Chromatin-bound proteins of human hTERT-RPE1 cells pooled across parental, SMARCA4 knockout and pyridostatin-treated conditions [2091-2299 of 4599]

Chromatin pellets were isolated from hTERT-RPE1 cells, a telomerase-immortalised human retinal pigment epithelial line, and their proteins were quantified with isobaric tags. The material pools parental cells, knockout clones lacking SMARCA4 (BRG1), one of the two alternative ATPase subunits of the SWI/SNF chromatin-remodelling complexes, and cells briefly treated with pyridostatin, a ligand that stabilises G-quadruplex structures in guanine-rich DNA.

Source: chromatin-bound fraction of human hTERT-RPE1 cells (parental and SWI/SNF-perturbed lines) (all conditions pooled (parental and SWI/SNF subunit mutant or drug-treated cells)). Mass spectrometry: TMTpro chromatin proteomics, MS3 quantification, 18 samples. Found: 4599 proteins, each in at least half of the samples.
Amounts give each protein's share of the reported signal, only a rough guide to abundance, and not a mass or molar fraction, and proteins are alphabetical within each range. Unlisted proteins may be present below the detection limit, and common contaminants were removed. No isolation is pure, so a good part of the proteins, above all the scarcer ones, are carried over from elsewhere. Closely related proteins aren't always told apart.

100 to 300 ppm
AKAP13 (A-kinase anchor protein 13): usual location: cytoplasm and cytosol; ANPEP (Aminopeptidase N): usual location: cell membrane; BACH1 (Transcription regulator protein BACH1): usual location: nucleus; BCKDK (Branched-chain alpha-ketoacid dehydrogenase kinase): usual location: mitochondrion; BRWD1 (Bromodomain and WD repeat-containing protein 1): usual location: cytoplasm and nucleus; BTF3L4 (Transcription factor BTF3 homolog 4); BUD31 (Protein BUD31 homolog): usual location: nucleus; CCN1 (CCN family member 1): usual location: secreted; CCNT1 (Cyclin-T1): usual location: nucleus; CDC37 (Hsp90 co-chaperone Cdc37): usual location: cytoplasm; CEMIP2 (Cell surface hyaluronidase CEMIP2): usual location: cell membrane; CHRAC1 (Chromatin accessibility complex protein 1): usual location: nucleus; CNBP (CCHC-type zinc finger nucleic acid binding protein): usual location: nucleus and cytoplasm.
COX5A (Cytochrome c oxidase subunit 5A, mitochondrial): usual location: mitochondrion; CPD (Carboxypeptidase D): usual location: cell membrane; CRAT (Carnitine O-acetyltransferase): usual location: endoplasmic reticulum and peroxisome; DAG1 (Dystroglycan 1): usual location: secreted and extracellular space; DCTN2 (Dynactin subunit 2): usual location: cytoplasm and cytoskeleton; EIF3G (Eukaryotic translation initiation factor 3 subunit G): usual location: cytoplasm and nucleus; EIF3H (Eukaryotic translation initiation factor 3 subunit H): usual location: cytoplasm; EMC4 (ER membrane protein complex subunit 4): usual location: endoplasmic reticulum; EXOC4 (Exocyst complex component 4): usual location: midbody and midbody ring; FCF1 (rRNA-processing protein FCF1 homolog): usual location: nucleus and nucleolus; FLYWCH1 (FLYWCH-type zinc finger-containing protein 1): usual location: nucleus and chromosome; GAS6 (Growth arrest-specific protein 6): usual location: secreted; GIPC1 (PDZ domain-containing protein GIPC1): usual location: cytoplasm and membrane.
GPR89B (Golgi pH regulator B): usual location: Golgi; HACD2 (Very-long-chain (3R)-3-hydroxyacyl-CoA dehydratase 2): usual location: endoplasmic reticulum; HCCS (Holocytochrome c-type synthase): usual location: mitochondrion and membrane; HMG20A (High mobility group protein 20A): usual location: nucleus; JUN (Transcription factor Jun): usual location: nucleus; KIRREL1 (Kin of IRRE-like protein 1): usual location: cell membrane; L3MBTL3 (Lethal(3)malignant brain tumor-like protein 3): usual location: nucleus; LRRC40 (Leucine-rich repeat-containing protein 40); LSG1 (Large subunit GTPase 1 homolog): usual location: cytoplasm and endoplasmic reticulum; MAFK (Transcription factor MafK): usual location: nucleus; MARS1 (Methionine--tRNA ligase, cytoplasmic): usual location: cytoplasm and cytosol; MED1 (Mediator of RNA polymerase II transcription subunit 1): usual location: nucleus; MFN2 (Mitofusin-2): usual location: mitochondrion.
MPDZ (Multiple PDZ domain protein): usual location: cell membrane and apical cell membrane; MRPL15 (Large ribosomal subunit protein uL15m): usual location: mitochondrion; MRPL28 (Large ribosomal subunit protein bL28m): usual location: mitochondrion; MRPS23 (Small ribosomal subunit protein mS23): usual location: mitochondrion; MRPS7 (Small ribosomal subunit protein uS7m): usual location: mitochondrion; MTX3 (Metaxin-3): usual location: mitochondrion; NAA10 (N-alpha-acetyltransferase 10): usual location: cytoplasm and nucleus; NCAPG2 (Condensin-2 complex subunit G2): usual location: nucleus; NDUFA13 (NADH dehydrogenase [ubiquinone] 1 alpha subcomplex subunit 13): usual location: mitochondrion and nucleus; NUCB2 (Nucleobindin-2): usual location: Golgi and membrane; NUP35 (Nucleoporin NUP35): usual location: nucleus and nuclear pore complex; NUSAP1 (Nucleolar and spindle-associated protein 1): usual location: cytoplasm and nucleus; PARK7 (Parkinson disease protein 7): usual location: cell membrane and cytoplasm.
PBX3 (Pre-B-cell leukemia transcription factor 3): usual location: nucleus; PHF1 (PHD finger protein 1): usual location: nucleus and cytoplasm; PHF10 (PHD finger protein 10): usual location: nucleus; PIN1 (Peptidyl-prolyl cis-trans isomerase NIMA-interacting 1): usual location: nucleus and cytoplasm; POLB (DNA polymerase beta): usual location: nucleus and cytoplasm; PPA1 (Inorganic pyrophosphatase): usual location: cytoplasm; PRKRIP1 (PRKR-interacting protein 1): usual location: nucleus and nucleolus; PRORP (Mitochondrial ribonuclease P catalytic subunit): usual location: mitochondrion; PTK2 (Focal adhesion kinase 1): usual location: cell junction and focal adhesion; PTRH1 (Peptidyl-tRNA hydrolase); RAB31 (Ras-related protein Rab-31): usual location: Golgi and early endosome; RAB5B (Ras-related protein Rab-5B): usual location: cell membrane and early endosome membrane; RASA3 (Ras GTPase-activating protein 3): usual location: cell membrane.
RBMS1 (RNA-binding motif, single-stranded-interacting protein 1): usual location: nucleus; RPRD1A (Regulation of nuclear pre-mRNA domain-containing protein 1A): usual location: nucleus; RPS15 (Small ribosomal subunit protein uS19): usual location: cytoplasm; SEPTIN11 (Septin-11): usual location: cytoplasm and cytoskeleton; SMN1 (Survival motor neuron protein): usual location: nucleus and gem; SNX17 (Sorting nexin-17): usual location: cytoplasm and early endosome; SORBS3 (Vinexin): usual location: cell junction and cytoplasm; SP140L (Nuclear body protein SP140-like protein); SPCS1 (Signal peptidase complex subunit 1): usual location: endoplasmic reticulum; SPRYD7 (SPRY domain-containing protein 7); SSR4 (Translocon-associated protein subunit delta): usual location: endoplasmic reticulum; ST13 (Hsc70-interacting protein): usual location: cytoplasm; SYF2 (Pre-mRNA-splicing factor SYF2): usual location: nucleus.
TAF7 (Transcription initiation factor TFIID subunit 7): usual location: nucleus; TFB1M (Dimethyladenosine transferase 1, mitochondrial): usual location: mitochondrion; TTC17 (Tetratricopeptide repeat protein 17): usual location: cytoplasm and cell membrane; UCHL1 (Ubiquitin carboxyl-terminal hydrolase isozyme L1): usual location: cytoplasm and endoplasmic reticulum; VAT1 (Synaptic vesicle membrane protein VAT-1 homolog): usual location: cytoplasm and mitochondrion; WAPL (Wings apart-like protein homolog): usual location: nucleus and chromosome; YBX3 (Y-box-binding protein 3): usual location: cytoplasm and nucleus; YTHDF2 (YTH domain-containing family protein 2): usual location: cytoplasm and cytosol; ZMAT2 (Zinc finger matrin-type protein 2): usual location: nucleus; ZNF346 (Zinc finger protein 346): usual location: nucleus and nucleolus; ZNFX1 (NFX1-type zinc finger-containing protein 1): usual location: mitochondrion and cytoplasm.

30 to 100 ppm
ACAA1 (3-ketoacyl-CoA thiolase, peroxisomal): usual location: peroxisome; ACBD3 (Golgi resident protein GCP60): usual location: Golgi and mitochondrion; ADH5 (Alcohol dehydrogenase class-3): usual location: cytoplasm; ADSL (Adenylosuccinate lyase); ARL1 (ADP-ribosylation factor-like protein 1): usual location: Golgi and membrane; ARMC9 (LisH domain-containing protein ARMC9): usual location: cytoplasm and cytoskeleton; ARNT (Aryl hydrocarbon receptor nuclear translocator): usual location: nucleus; ASCC2 (Activating signal cointegrator 1 complex subunit 2): usual location: nucleus; ATAD2B (ATPase family AAA domain-containing protein 2B): usual location: nucleus; B3GAT3 (Galactosylgalactosylxylosylprotein 3-beta-glucuronosyltransferase 3): usual location: Golgi; BACC1 (BPTF-associated chromatin complex component 1): usual location: nucleus; BNIP1 (Vesicle transport protein SEC20): usual location: endoplasmic reticulum and mitochondrion; C11orf98 (Uncharacterized protein C11orf98).
CACUL1 (CDK2-associated and cullin domain-containing protein 1); CCDC90B (Coiled-coil domain-containing protein 90B, mitochondrial): usual location: mitochondrion; CD59 (CD59 glycoprotein): usual location: cell membrane and secreted; CENPX (Centromere protein X): usual location: nucleus and chromosome; CEP135 (Centrosomal protein of 135 kDa): usual location: cytoplasm and cytoskeleton; CFAP20 (Cilia- and flagella-associated protein 20): usual location: nucleus and cytoplasm; CHP1 (Calcineurin B homologous protein 1): usual location: nucleus and cytoplasm; CLP1 (Polyribonucleotide 5'-hydroxyl-kinase Clp1): usual location: nucleus; CPNE8 (Copine-8); CTPS1 (CTP synthase 1): usual location: cytoplasm and cytosol; CTSB (Cathepsin B): usual location: lysosome and melanosome; DAPK3 (Death-associated protein kinase 3): usual location: nucleus and pml body; DAXX (Death domain-associated protein 6): usual location: cytoplasm and nucleus.
DGKA (Diacylglycerol kinase alpha): usual location: cytoplasm and cytosol; DIAPH3 (Protein diaphanous homolog 3): usual location: cytoplasm and nucleus; DNAJB6 (DnaJ homolog subfamily B member 6): usual location: cytoplasm and perinuclear region; DNAJC11 (DnaJ homolog subfamily C member 11): usual location: mitochondrion; DNAJC8 (DnaJ homolog subfamily C member 8): usual location: nucleus; DR1 (Protein Dr1): usual location: nucleus; DSTN (Destrin); DUSP11 (RNA/RNP complex-1-interacting phosphatase): usual location: nucleus; ETFA (Electron transfer flavoprotein subunit alpha, mitochondrial): usual location: mitochondrion; FAR1 (Fatty acyl-CoA reductase 1): usual location: peroxisome; FBXO38 (F-box only protein 38): usual location: cytoplasm and cytosol; FUT8 (Alpha-(1,6)-fucosyltransferase): usual location: Golgi; GOSR1 (Golgi SNAP receptor complex member 1): usual location: Golgi.
HLA-A (HLA class I histocompatibility antigen, A alpha chain): usual location: cell membrane and endoplasmic reticulum; HMGN1 (Non-histone chromosomal protein HMG-14): usual location: nucleus and cytoplasm; HOOK3 (Protein Hook homolog 3): usual location: cytoplasm and cytoskeleton; INTS14 (Integrator complex subunit 14): usual location: nucleus; KCNN4 (Intermediate conductance calcium-activated potassium channel protein 4): usual location: cell membrane and cell projection; KIN (DNA/RNA-binding protein KIN17): usual location: nucleus and cytoplasm; KPNA6 (Importin subunit alpha-7); LARS1 (Leucine--tRNA ligase, cytoplasmic): usual location: cytoplasm; LASP1 (LIM and SH3 domain protein 1): usual location: cytoplasm and cell cortex; LGALS8 (Galectin-8): usual location: cytoplasmic vesicle and cytoplasm; LIN54 (Protein lin-54 homolog): usual location: nucleus; MAGED1 (Melanoma-associated antigen D1): usual location: cytoplasm and cell membrane; MAP1A (Microtubule-associated protein 1A): usual location: cytoplasm and cytoskeleton.
MET (Hepatocyte growth factor receptor): usual location: membrane and secreted; MGAT1 (Alpha-1,3-mannosyl-glycoprotein 2-beta-N-acetylglucosaminyltransferase): usual location: Golgi and cytoplasm; MME (Neprilysin): usual location: cell membrane; MMP2 (72 kDa type IV collagenase): usual location: secreted and extracellular space; MORC3 (MORC family CW-type zinc finger protein 3): usual location: nucleus and nucleoplasm; MRPL43 (Large ribosomal subunit protein mL43): usual location: mitochondrion; MRPS12 (Small ribosomal subunit protein uS12m): usual location: mitochondrion; MRPS18B (Small ribosomal subunit protein mS40): usual location: mitochondrion; MTX1 (Metaxin-1): usual location: membrane and mitochondrion; MXRA8 (Matrix remodeling-associated protein 8): usual location: cell membrane and cell junction; NAMPT (Nicotinamide phosphoribosyltransferase): usual location: nucleus and cytoplasm; NDUFA11 (NADH dehydrogenase [ubiquinone] 1 alpha subcomplex subunit 11): usual location: mitochondrion; NDUFA4 (Cytochrome c oxidase subunit NDUFA4): usual location: mitochondrion.
NEDD8 (Ubiquitin-like protein NEDD8): usual location: nucleus; NELFA (Negative elongation factor A): usual location: nucleus; NFIX (Nuclear factor 1 X-type): usual location: nucleus; NFKB2 (Nuclear factor NF-kappa-B p100 subunit): usual location: nucleus and cytoplasm; NHERF1 (Na(+)/H(+) exchange regulatory cofactor NHE-RF1): usual location: cytoplasm and apical cell membrane; NSMCE2 (E3 SUMO-protein ligase NSE2): usual location: nucleus and chromosome; NUDT16L1 (Tudor-interacting repair regulator protein): usual location: nucleus; ORC2 (Origin recognition complex subunit 2): usual location: nucleus; ORC4 (Origin recognition complex subunit 4): usual location: nucleus; OXSR1 (Serine/threonine-protein kinase OSR1): usual location: cytoplasm; PAWR (PRKC apoptosis WT1 regulator protein): usual location: cytoplasm and nucleus; PCNT (Pericentrin): usual location: cytoplasm and cytoskeleton; PHC1 (Polyhomeotic-like protein 1): usual location: nucleus.
PHRF1 (PHD and RING finger domain-containing protein 1); PICALM (Phosphatidylinositol-binding clathrin assembly protein): usual location: cell membrane and membrane; PLIN3 (Perilipin-3): usual location: lipid droplet and endosome membrane; POLR3B (DNA-directed RNA polymerase III subunit RPC2): usual location: nucleus and cytoplasm; PSMD6 (26S proteasome non-ATPase regulatory subunit 6); RAB12 (Ras-related protein Rab-12): usual location: recycling endosome membrane and lysosome; RARB (Retinoic acid receptor beta): usual location: nucleus and cytoplasm; RNF6 (E3 ubiquitin-protein ligase RNF6): usual location: nucleus and cytoplasm; RNGTT (mRNA-capping enzyme): usual location: nucleus; SACS (Sacsin): usual location: cytoplasm; SAP30BP (SAP30-binding protein): usual location: nucleus; SCAF1 (Splicing factor, arginine/serine-rich 19): usual location: nucleus; SEC11A (Signal peptidase complex catalytic subunit SEC11A): usual location: endoplasmic reticulum.
SEMA3C (Semaphorin-3C): usual location: secreted; SENP5 (Sentrin-specific protease 5): usual location: nucleus and nucleolus; SF3B6 (Splicing factor 3B subunit 6): usual location: nucleus; SLC25A16 (Solute carrier family 25 member 16): usual location: mitochondrion; SLIRP (SRA stem-loop-interacting RNA-binding protein, mitochondrial): usual location: mitochondrion and nucleus; SNF8 (Vacuolar-sorting protein SNF8): usual location: cytoplasm and endosome membrane; SRGAP2 (SLIT-ROBO Rho GTPase-activating protein 2): usual location: cell membrane and cell projection; STOM (Stomatin): usual location: cell membrane and cytoplasm; STX7 (Syntaxin-7): usual location: early endosome membrane; SUCLA2 (Succinate--CoA ligase [ADP-forming] subunit beta, mitochondrial): usual location: mitochondrion; SUV39H1 (Histone-lysine N-methyltransferase SUV39H1): usual location: nucleus and nucleoplasm; TACC1 (Transforming acidic coiled-coil-containing protein 1): usual location: cytoplasm and nucleus; TAOK1 (Serine/threonine-protein kinase TAO1): usual location: cytoplasm.
TAP2 (Antigen peptide transporter 2): usual location: endoplasmic reticulum; TES (Testin): usual location: cytoplasm and cell junction; TFPT (TCF3 fusion partner): usual location: nucleus; TM9SF4 (Transmembrane 9 superfamily member 4): usual location: membrane and Golgi; TMEM205 (Transmembrane protein 205): usual location: membrane; TMOD3 (Tropomodulin-3): usual location: cytoplasm and cytoskeleton; TMTC3 (Protein O-mannosyl-transferase TMTC3): usual location: membrane and endoplasmic reticulum; TTC14 (Tetratricopeptide repeat protein 14); UNC45A (Protein unc-45 homolog A): usual location: cytoplasm and perinuclear region; USP14 (Ubiquitin carboxyl-terminal hydrolase 14): usual location: cytoplasm and cell membrane; WRAP53 (Telomerase Cajal body protein 1): usual location: nucleus and cajal body; YTHDC1 (YTH domain-containing protein 1): usual location: nucleus; YTHDC2 (3'-5' RNA helicase YTHDC2): usual location: cytoplasm and perinuclear region.
YWHAQ (14-3-3 protein theta): usual location: cytoplasm; ZBTB1 (Zinc finger and BTB domain-containing protein 1): usual location: nucleus and nucleoplasm; ZZZ3 (ZZ-type zinc finger-containing protein 3): usual location: nucleus.